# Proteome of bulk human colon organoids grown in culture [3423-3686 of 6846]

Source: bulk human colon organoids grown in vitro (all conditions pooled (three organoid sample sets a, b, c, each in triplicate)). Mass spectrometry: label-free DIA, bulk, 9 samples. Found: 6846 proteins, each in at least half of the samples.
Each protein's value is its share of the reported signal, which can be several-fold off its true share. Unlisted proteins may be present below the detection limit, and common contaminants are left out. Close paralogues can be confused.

3423. LPXN, Leupaxin	15 ppm
3424. MTM1, Myotubularin	15 ppm
3425. ERAP2, Endoplasmic reticulum aminopeptidase 2	15 ppm
3426. DST, Dystonin	15 ppm
3427. BORCS6, BLOC-1-related complex subunit 6	15 ppm
3428. STK3, Serine/threonine-protein kinase 3	15 ppm
3429. BRIX1, Ribosome biogenesis protein BRX1 homolog	15 ppm
3430. RASEF, Ras and EF-hand domain-containing protein	15 ppm
3431. CNOT4, CCR4-NOT transcription complex subunit 4	15 ppm
3432. TAOK3, Serine/threonine-protein kinase TAO3	15 ppm
3433. MKI67, Proliferation marker protein Ki-67	15 ppm
3434. BTD, Biotinidase	15 ppm
3435. PKN2, Serine/threonine-protein kinase N2	15 ppm
3436. ANK2, Ankyrin-2	15 ppm
3437. MRPL53, Large ribosomal subunit protein mL53	15 ppm
3438. SLC20A1, Sodium-dependent phosphate transporter 1	15 ppm
3439. POGLUT1, Protein O-glucosyltransferase 1	15 ppm
3440. MRPS35, Small ribosomal subunit protein mS35	15 ppm
3441. LYPLAL1, Lysophospholipase-like protein 1	15 ppm
3442. EIF2B4, Translation initiation factor eIF2B subunit delta	15 ppm
3443. CLUH, Clustered mitochondria protein homolog	15 ppm
3444. MAGI1, Membrane-associated guanylate kinase, WW and PDZ domain-containing protein 1	15 ppm
3445. CHCHD5, Coiled-coil-helix-coiled-coil-helix domain-containing protein 5	15 ppm
3446. ARHGAP32, Rho GTPase-activating protein 32	15 ppm
3447. EFL1, Elongation factor-like GTPase 1	15 ppm
3448. GSTM3, Glutathione S-transferase Mu 3	15 ppm
3449. MAP1LC3B, Microtubule-associated protein 1 light chain 3 beta	15 ppm
3450. ATRN, Attractin	15 ppm
3451. CPSF4, Cleavage and polyadenylation specificity factor subunit 4	15 ppm
3452. NRF1, Nuclear respiratory factor 1	15 ppm
3453. DNAJB14, DnaJ homolog subfamily B member 14	15 ppm
3454. OPA1, Dynamin-like GTPase OPA1, mitochondrial	15 ppm
3455. SMARCD2, SWI/SNF-related matrix-associated actin-dependent regulator of chromatin subfamily D member 2	15 ppm
3456. STRN3, Striatin-3	15 ppm
3457. RSRC2, Arginine/serine-rich coiled-coil protein 2	15 ppm
3458. TFEB, Transcription factor EB	15 ppm
3459. BCL2L13, Bcl-2-like protein 13	15 ppm
3460. USP8, Ubiquitin carboxyl-terminal hydrolase 8	15 ppm
3461. ALPI, Intestinal-type alkaline phosphatase	15 ppm
3462. ESYT2, Extended synaptotagmin-2	15 ppm
3463. LDAF1, Lipid droplet assembly factor 1	15 ppm
3464. ADNP, Activity-dependent neuroprotector homeobox protein	15 ppm
3465. OTC, Ornithine transcarbamylase, mitochondrial	15 ppm
3466. CSNK1D, Casein kinase I isoform delta	15 ppm
3467. ATL3, Atlastin-3	15 ppm
3468. GALK1, Galactokinase	15 ppm
3469. SLC25A6, ADP/ATP translocase 3	15 ppm
3470. RACGAP1, Rac GTPase-activating protein 1	15 ppm
3471. VAMP3, Vesicle-associated membrane protein 3	15 ppm
3472. PCCA, Propionyl-CoA carboxylase alpha chain, mitochondrial	15 ppm, seen in 8 of 9
3473. NRDC, Nardilysin	15 ppm
3474. UBLCP1, Ubiquitin-like domain-containing CTD phosphatase 1	15 ppm
3475. RNASE6, Ribonuclease K6	15 ppm, seen in 8 of 9
3476. RBMS1, RNA-binding motif, single-stranded-interacting protein 1	15 ppm
3477. EXOSC8, Exosome complex component RRP43	15 ppm
3478. SQLE, Squalene monooxygenase	15 ppm
3479. A0A1B0GUL7, Protein kinase domain-containing protein	15 ppm
3480. EXOC8, Exocyst complex component 8	15 ppm
3481. IDH3G, Isocitrate dehydrogenase [NAD] subunit gamma, mitochondrial	15 ppm
3482. ACSF2, Medium-chain acyl-CoA ligase ACSF2, mitochondrial	15 ppm
3483. TYMP, Thymidine phosphorylase	15 ppm
3484. FMR1, Fragile X messenger ribonucleoprotein 1	15 ppm
3485. GCLM, Glutamate--cysteine ligase regulatory subunit	15 ppm
3486. GLUL, Glutamine synthetase	15 ppm
3487. GNA13, Guanine nucleotide-binding protein subunit alpha-13	15 ppm
3488. INAVA, Innate immunity activator protein	15 ppm
3489. SLC25A12, Electrogenic aspartate/glutamate antiporter SLC25A12, mitochondrial	15 ppm
3490. SIGLEC1, Sialoadhesin	15 ppm, seen in 5 of 9
3491. NTPCR, Cancer-related nucleoside-triphosphatase	15 ppm
3492. CCNK, Cyclin-K	15 ppm
3493. NOSIP, Nitric oxide synthase-interacting protein	15 ppm
3494. MOB2, MOB kinase activator 2	15 ppm
3495. CIP2A, Protein CIP2A	15 ppm, seen in 6 of 9
3496. RFC2, Replication factor C subunit 2	15 ppm
3497. CCDC174, Coiled-coil domain-containing protein 174	14 ppm
3498. CLPX, ATP-dependent clpX-like chaperone, mitochondrial	14 ppm
3499. F13A1, Coagulation factor XIII A chain	14 ppm
3500. ADAP1, Arf-GAP with dual PH domain-containing protein 1	14 ppm
3501. OGFR, Opioid growth factor receptor	14 ppm
3502. NUBP1, Cytosolic Fe-S cluster assembly factor NUBP1	14 ppm
3503. CTNNA2, Catenin alpha-2	14 ppm
3504. GAB1, GRB2-associated-binding protein 1	14 ppm
3505. MACO1, Macoilin	14 ppm
3506. NHSL1, NHS-like protein 1	14 ppm
3507. TTMP, TPA-induced transmembrane protein	14 ppm
3508. THEM6, Protein THEM6	14 ppm
3509. NDUFA10, NADH dehydrogenase [ubiquinone] 1 alpha subcomplex subunit 10, mitochondrial	14 ppm
3510. DNLZ, DNL-type zinc finger protein	14 ppm
3511. XPNPEP2, Xaa-Pro aminopeptidase 2	14 ppm
3512. DIDO1, Death-inducer obliterator 1	14 ppm
3513. MLN, Promotilin	14 ppm
3514. CCNY, Cyclin-Y	14 ppm
3515. GSTM1, Glutathione S-transferase Mu 1	14 ppm
3516. CCDC88C, Protein Daple	14 ppm
3517. SRP72, Signal recognition particle subunit SRP72	14 ppm
3518. CLSTN1, Calsyntenin-1	14 ppm
3519. ZFP91, E3 ubiquitin-protein ligase ZFP91	14 ppm
3520. SUGP1, SURP and G-patch domain-containing protein 1	14 ppm
3521. UNC45A, Protein unc-45 homolog A	14 ppm
3522. CSK, Tyrosine-protein kinase CSK	14 ppm
3523. RBM26, RNA-binding protein 26	14 ppm
3524. PTRH2, Peptidyl-tRNA hydrolase 2, mitochondrial	14 ppm
3525. FAM168A, Protein FAM168A	14 ppm
3526. CAVIN1, Caveolae-associated protein 1	14 ppm
3527. PALM2AKAP2, PALM2-AKAP2 fusion protein	14 ppm
3528. ARL8A, ADP-ribosylation factor-like protein 8A	14 ppm
3529. PTPN6, Tyrosine-protein phosphatase non-receptor type 6	14 ppm
3530. HSPA14, Heat shock 70 kDa protein 14	14 ppm
3531. SLC9A2, Sodium/hydrogen exchanger 2	14 ppm
3532. CSNK2A2, Casein kinase II subunit alpha'	14 ppm
3533. NDUFB6, NADH dehydrogenase [ubiquinone] 1 beta subcomplex subunit 6	14 ppm
3534. MGLL, Monoglyceride lipase	14 ppm
3535. NCBP3, Nuclear cap-binding protein subunit 3	14 ppm
3536. NELFA, Negative elongation factor A	14 ppm
3537. TRNT1, CCA tRNA nucleotidyltransferase 1, mitochondrial	14 ppm
3538. STARD5, StAR-related lipid transfer protein 5	14 ppm
3539. PRPF38B, Pre-mRNA-splicing factor 38B	14 ppm
3540. TADA3, Transcriptional adapter 3	14 ppm
3541. CAMK2N1, Calcium/calmodulin-dependent protein kinase II inhibitor 1	14 ppm
3542. LY75, Lymphocyte antigen 75	14 ppm
3543. MED9, Mediator of RNA polymerase II transcription subunit 9	14 ppm
3544. JAG1, Protein jagged-1	14 ppm
3545. TOR4A, Torsin-4A	14 ppm, seen in 8 of 9
3546. MKRN2, E3 ubiquitin-protein ligase makorin-2	14 ppm
3547. ATAD1, Outer mitochondrial transmembrane helix translocase	14 ppm
3548. WASHC3, WASH complex subunit 3	14 ppm
3549. DGKA, Diacylglycerol kinase alpha	14 ppm
3550. AMDHD2, N-acetylglucosamine-6-phosphate deacetylase	14 ppm, seen in 7 of 9
3551. CUL3, Cullin-3	14 ppm
3552. NT5C2, Cytosolic purine 5'-nucleotidase	14 ppm
3553. SMPD3, Sphingomyelin phosphodiesterase 3	14 ppm
3554. CEMIP, Cell migration-inducing and hyaluronan-binding protein	14 ppm
3555. KIF3B, Kinesin-like protein KIF3B	14 ppm
3556. SGSH, N-sulphoglucosamine sulphohydrolase	14 ppm
3557. GNAQ, Guanine nucleotide-binding protein G(q) subunit alpha	14 ppm
3558. ACSM3, Acyl-coenzyme A synthetase ACSM3, mitochondrial	14 ppm
3559. MORF4L2, Mortality factor 4-like protein 2	14 ppm
3560. ARMC6, Armadillo repeat-containing protein 6	14 ppm
3561. ABCD3, ATP-binding cassette sub-family D member 3	14 ppm
3562. TMEM214, Transmembrane protein 214	14 ppm
3563. RIPK1, Receptor-interacting serine/threonine-protein kinase 1	14 ppm
3564. EMC10, ER membrane protein complex subunit 10	14 ppm
3565. NEMF, Ribosome quality control complex subunit NEMF	14 ppm
3566. NELFB, Negative elongation factor B	14 ppm
3567. TBC1D23, TBC1 domain family member 23	14 ppm
3568. NXF1, Nuclear RNA export factor 1	14 ppm
3569. CDC42EP1, Cdc42 effector protein 1	14 ppm
3570. NCBP1, Nuclear cap-binding protein subunit 1	14 ppm
3571. PPP1R9A, Neurabin-1	14 ppm
3572. RBM6, RNA-binding protein 6	14 ppm
3573. EFCAB14, EF-hand calcium-binding domain-containing protein 14	14 ppm
3574. CDHR3, Cadherin-related family member 3	14 ppm
3575. CKAP5, Cytoskeleton-associated protein 5	14 ppm
3576. GMEB1, Glucocorticoid modulatory element-binding protein 1	14 ppm
3577. DOCK7, Dedicator of cytokinesis protein 7	14 ppm
3578. USP47, Ubiquitin carboxyl-terminal hydrolase 47	14 ppm
3579. OGA, Protein O-GlcNAcase	14 ppm
3580. MOGS, Mannosyl-oligosaccharide glucosidase	14 ppm
3581. GAL3ST1, Galactosylceramide sulfotransferase	14 ppm
3582. RREB1, Ras-responsive element-binding protein 1	14 ppm
3583. SMIM20, Small integral membrane protein 20	14 ppm
3584. REN, Renin	14 ppm
3585. AP3M1, AP-3 complex subunit mu-1	14 ppm
3586. NF2, Merlin	14 ppm, seen in 7 of 9
3587. HID1, Protein HID1	14 ppm
3588. NDUFB7, NADH dehydrogenase [ubiquinone] 1 beta subcomplex subunit 7	14 ppm
3589. TAX1BP1, Tax1-binding protein 1	14 ppm
3590. RPP30, Ribonuclease P protein subunit p30	14 ppm
3591. PDZD8, PDZ domain-containing protein 8	14 ppm
3592. FRYL, Protein furry homolog-like	14 ppm
3593. MYLK, Myosin light chain kinase, smooth muscle	14 ppm
3594. SLC2A1, Solute carrier family 2, facilitated glucose transporter member 1	14 ppm
3595. PIK3C3, Phosphatidylinositol 3-kinase catalytic subunit type 3	14 ppm
3596. MZT2B, Mitotic-spindle organizing protein 2B	14 ppm
3597. RERE, Arginine-glutamic acid dipeptide repeats protein	14 ppm
3598. MED8, Mediator of RNA polymerase II transcription subunit 8	14 ppm
3599. PLEK2, Pleckstrin-2	14 ppm
3600. ANGPTL4, Angiopoietin-related protein 4	14 ppm
3601. MAD1L1, Mitotic spindle assembly checkpoint protein MAD1	14 ppm
3602. STX10, Syntaxin-10	14 ppm
3603. NUDCD3, NudC domain-containing protein 3	14 ppm
3604. GAN, Gigaxonin	14 ppm
3605. CDK5RAP2, CDK5 regulatory subunit-associated protein 2	14 ppm
3606. BST1, ADP-ribosyl cyclase/cyclic ADP-ribose hydrolase 2	14 ppm
3607. SCAMP3, Secretory carrier-associated membrane protein 3	14 ppm
3608. GALNS, N-acetylgalactosamine-6-sulfatase	14 ppm
3609. MGST2, Microsomal glutathione S-transferase 2	14 ppm
3610. DUT, Deoxyuridine 5'-triphosphate nucleotidohydrolase, mitochondrial	14 ppm
3611. KALRN, Kalirin	14 ppm
3612. NSD3, Histone-lysine N-methyltransferase NSD3	14 ppm
3613. FUT8, Alpha-(1,6)-fucosyltransferase	14 ppm
3614. TMEM45B, Transmembrane protein 45B	14 ppm
3615. CKS1B, Cyclin-dependent kinases regulatory subunit 1	14 ppm
3616. RFLNA, Refilin-A	14 ppm
3617. CNOT1, CCR4-NOT transcription complex subunit 1	14 ppm
3618. TATDN1, Deoxyribonuclease TATDN1	14 ppm
3619. RPRD1A, Regulation of nuclear pre-mRNA domain-containing protein 1A	14 ppm
3620. RBM22, Pre-mRNA-splicing factor RBM22	14 ppm
3621. SOX9, Transcription factor SOX-9	14 ppm, seen in 8 of 9
3622. DNAJC17, DnaJ homolog subfamily C member 17	14 ppm
3623. RAB21, Ras-related protein Rab-21	14 ppm
3624. UBTD2, Ubiquitin domain-containing protein 2	14 ppm
3625. CDC34, Ubiquitin-conjugating enzyme E2 R1	14 ppm
3626. MKKS, Alternative protein MKKS	14 ppm
3627. XRCC1, DNA repair protein XRCC1	14 ppm
3628. PYGO2, Pygopus homolog 2	14 ppm
3629. ATG5, Autophagy protein 5	14 ppm
3630. VAC14, Protein VAC14 homolog	14 ppm
3631. SURF4, Surfeit locus protein 4	14 ppm
3632. ALDOB, Fructose-bisphosphate aldolase B	14 ppm
3633. COG7, Conserved oligomeric Golgi complex subunit 7	14 ppm
3634. RING1, E3 ubiquitin-protein ligase RING1	14 ppm
3635. PDCL, Phosducin-like protein	14 ppm
3636. ANXA6, Annexin A6	14 ppm
3637. RASSF7, Ras association domain-containing protein 7	14 ppm
3638. SNTB2, Beta-2-syntrophin	14 ppm
3639. ARHGEF11, Rho guanine nucleotide exchange factor 11	14 ppm
3640. SLC7A5, Large neutral amino acids transporter small subunit 1	14 ppm
3641. TNRC6B, Trinucleotide repeat-containing gene 6B protein	14 ppm
3642. FMN1, Formin-1	14 ppm
3643. WDR81, WD repeat-containing protein 81	14 ppm
3644. ESS2, Splicing factor ESS-2 homolog	14 ppm
3645. SFSWAP, Splicing factor, suppressor of white-apricot homolog	14 ppm
3646. ERGIC1, Endoplasmic reticulum-Golgi intermediate compartment protein 1	14 ppm
3647. ESF1, ESF1 homolog	14 ppm
3648. PISD, Phosphatidylserine decarboxylase proenzyme, mitochondrial	14 ppm
3649. ATF7, Cyclic AMP-dependent transcription factor ATF-7	14 ppm
3650. CDX2, Homeobox protein CDX-2	14 ppm
3651. PTPRG, Receptor-type tyrosine-protein phosphatase gamma	14 ppm
3652. TBCD, Tubulin-specific chaperone D	14 ppm
3653. GPD2, Glycerol-3-phosphate dehydrogenase, mitochondrial	14 ppm
3654. FAF1, FAS-associated factor 1	14 ppm
3655. COL12A1, Collagen alpha-1(XII) chain	14 ppm
3656. RAP1GDS1, Rap1 GTPase-GDP dissociation stimulator 1	14 ppm
3657. SDE2, Splicing regulator SDE2	14 ppm
3658. GMEB2, Glucocorticoid modulatory element-binding protein 2	14 ppm
3659. DAP3, Small ribosomal subunit protein mS29	14 ppm
3660. HSD17B2, 17-beta-hydroxysteroid dehydrogenase type 2	13 ppm
3661. C2orf72, Uncharacterized protein C2orf72	13 ppm
3662. SSU72, RNA polymerase II subunit A C-terminal domain phosphatase SSU72	13 ppm
3663. PSMB9, Proteasome subunit beta type-9	13 ppm
3664. REP15, Rab15 effector protein	13 ppm
3665. TPRKB, EKC/KEOPS complex subunit TPRKB	13 ppm
3666. VMA22, Vacuolar ATPase assembly protein VMA22	13 ppm
3667. NCAPH, Condensin complex subunit 2	13 ppm
3668. MTHFD2, Bifunctional methylenetetrahydrofolate dehydrogenase/cyclohydrolase, mitochondrial	13 ppm
3669. ELF3, ETS-related transcription factor Elf-3	13 ppm
3670. PMPCB, Mitochondrial-processing peptidase subunit beta	13 ppm
3671. TAB1, TGF-beta-activated kinase 1 and MAP3K7-binding protein 1	13 ppm
3672. POLR2K, DNA-directed RNA polymerases I, II, and III subunit RPABC4	13 ppm
3673. KDM3B, Lysine-specific demethylase 3B	13 ppm
3674. GALNT3, Polypeptide N-acetylgalactosaminyltransferase 3	13 ppm
3675. SMAD4, Mothers against decapentaplegic homolog 4	13 ppm
3676. RBM42, RNA-binding protein 42	13 ppm
3677. VANGL1, Vang-like protein 1	13 ppm
3678. AIDA, Axin interactor, dorsalization-associated protein	13 ppm
3679. SERPINB9, Serpin B9	13 ppm
3680. NBN, Nibrin	13 ppm
3681. MARF1, Meiosis regulator and mRNA stability factor 1	13 ppm
3682. BABAM2, BRISC and BRCA1-A complex member 2	13 ppm
3683. AMFR, E3 ubiquitin-protein ligase AMFR	13 ppm
3684. PATL1, Protein PAT1 homolog 1	13 ppm
3685. PPP4R3B, Serine/threonine-protein phosphatase 4 regulatory subunit 3B	13 ppm
3686. SUN1, SUN domain-containing protein 1	13 ppm